Title: Small ribosomal subunit protein uS2 (rpsB) in Pseudomonas aeruginosa

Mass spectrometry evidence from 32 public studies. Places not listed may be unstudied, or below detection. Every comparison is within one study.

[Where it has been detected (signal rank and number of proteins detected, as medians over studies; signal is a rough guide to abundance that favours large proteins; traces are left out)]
- cultured cells (Pseudomonas aeruginosa with Pseudomonas phage WCHPA-P1)	#5 of 3400 (1 study)
- cultured cells (Pseudomonas aeruginosa with Pseudomonas phage phiKZ)	#42 of 3000 (2 studies, 37 to 46)
- cultured cells	#50 of 2400 (23 studies, middle half 34 to 78)
- intracellular in epithelial cells (Pseudomonas aeruginosa with Homo sapiens)	#66 of 4200 (1 study)
- pellicle biofilm	#410 of 1800 (1 study)

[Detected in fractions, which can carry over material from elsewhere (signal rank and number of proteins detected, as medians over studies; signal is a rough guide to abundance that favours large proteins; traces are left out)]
- cultured cells, polyphosphate granule-enriched pellet	#12 of 720 (1 study)
- cultured cells, membranes	#45 of 3600 (1 study)
- cultured cells, soluble fraction	#50 of 2200 (1 study)
- cultured cells, cell surface	#67 of 930 (1 study)
- cultured cells, extracellular vesicles	#95 of 1500 (2 studies, 81 to 110)
- cultured cells, culture medium	#77 of 590 (1 study)

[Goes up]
- Pseudomonas aeruginosa UCBPP-PA14 cells in MOPS minimal medium | nutrient-replete growth vs 48 h nitrogen starvation | 3.9× (n=4)

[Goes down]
- Pseudomonas aeruginosa PA14 liquid cultures | 6 h vs 1 h of growth | 2.5× (n=4)
- Pseudomonas aeruginosa PA14 liquid cultures | 10 h vs 1 h of growth | 2.7× (n=4)